Bphl Biphenyl hydrolase like, Rattus norvegicus [F7FBS0]

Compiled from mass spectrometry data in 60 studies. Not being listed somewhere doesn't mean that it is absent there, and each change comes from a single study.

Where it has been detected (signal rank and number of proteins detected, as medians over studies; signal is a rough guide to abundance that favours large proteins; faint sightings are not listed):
• kidney tubules — rank 300 of 5900 (1 study)
• kidney — rank 330 of 6200 (4 studies, 260 to 420)
• glomerulus — rank 440 of 6200 (1 study)
• liver — rank 340 of 3500 (9 studies, middle half 280 to 550)
• left ventricle — rank 540 of 5400 (1 study)
• right ventricle — rank 540 of 5300 (1 study)
• primary hepatocytes — rank 440 of 2200 (1 study)
• right atrium — rank 980 of 5700 (1 study)
• left atrium — rank 1000 of 5600 (1 study)
• prostate — rank 870 of 3900 (1 study)
• heart — rank 1000 of 4300 (8 studies, middle half 910 to 1300)
• heart left ventricle — rank 900 of 3300 (4 studies, 280 to 1100)
• submandibular gland — rank 1500 of 4700 (1 study)
• cerebellar white matter — rank 1500 of 4900 (1 study)
• atrial cardiomyocytes — rank 1500 of 4400 (1 study)
• brain — rank 1900 of 5400 (2 studies, 1700 to 2100)
• cochlea — rank 1200 of 2000 (1 study)
• frontal cortex — rank 2100 of 5800 (2 studies, 1000 to 3200)
• nucleus accumbens — rank 2200 of 5900 (2 studies, 1500 to 2900)
• neurointermediate lobe of pituitary — rank 2600 of 7400 (2 studies, 2400 to 2700)
• cultured neuronal cells — rank 2500 of 6300 (1 study)
• hippocampus — rank 2100 of 4400 (9 studies, middle half 2100 to 2700)
• lung — rank 2900 of 7600 (2 studies, 2300 to 3500)
• INS-1E cells — rank 3300 of 10000 (1 study)
• cerebellum molecular layer — rank 2400 of 5100 (1 study)
• spinal cord — rank 2800 of 6700 (2 studies, 1600 to 4100)
• neocortex — rank 2000 of 3300 (1 study)
• cerebral cortex — rank 2300 of 3900 (1 study)
• bone marrow mesenchymal stromal cells — rank 3500 of 7300 (1 study)
• medial amygdala — rank 2900 of 4500 (1 study)
• cardiomyocytes — rank 3200 of 5500 (1 study)
• cortical neurons — rank 3100 of 4700 (1 study)
• trigeminal ganglion — rank 3200 of 4800 (1 study)
• NR8383 cells — rank 3500 of 6000 (1 study)

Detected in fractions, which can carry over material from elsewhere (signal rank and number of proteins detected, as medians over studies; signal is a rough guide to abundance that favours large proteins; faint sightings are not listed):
• outer renal cortex, depleted of abundant proteins — rank 200 of 1500 (1 study)
• juxtamedullary renal cortex, depleted of abundant proteins — rank 200 of 1500 (1 study)
• kidney, mitochondria — rank 190 of 810 (1 study)
• INS-1E cells, membranes — rank 1500 of 9300 (1 study)
• liver, microsomes — rank 1400 of 5400 (1 study)

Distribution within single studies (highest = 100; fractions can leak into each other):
• left ventricle 100, right ventricle 99, right atrium 41, left atrium 32
• kidney 100, lung 7, skeletal muscle 4, testis 2
• fractions of INS-1E cells: membranes 100, whole 34, nucleus 9, cytoplasm 1

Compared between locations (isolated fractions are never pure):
• brain vs liver, in Rattus norvegicus: 6.7-fold lower (n=3)
• defect callus with scaffold vs contralateral bone, diabetic rats, 21 days, in femoral bone tissue of rats: 1.6-fold higher (n=4)
• cytoplasm vs total lysate, in Rattus norvegicus INS-1E cells: 45-fold lower (n=3)
• membrane fraction vs total lysate, in Rattus norvegicus INS-1E cells: 2.4-fold higher (n=3)
• nucleus vs total lysate, in Rattus norvegicus INS-1E cells: 3.9-fold lower (n=3)
• tubules vs glomeruli, after ex vivo perifusion, in Rattus norvegicus: 2.3-fold higher (n=3)
• left atrium vs left ventricle, in heart tissue of rats: 2.9-fold lower (n=3)
• lung vs kidney, in Rattus norvegicus: 14-fold lower (n=4)
• right atrium vs right ventricle, in heart tissue of rats: 2.5-fold lower (n=3)
• leg muscle vs kidney, in Rattus norvegicus: 20-fold lower (n=4)
• testis vs kidney, in Rattus norvegicus: 41-fold lower (n=4)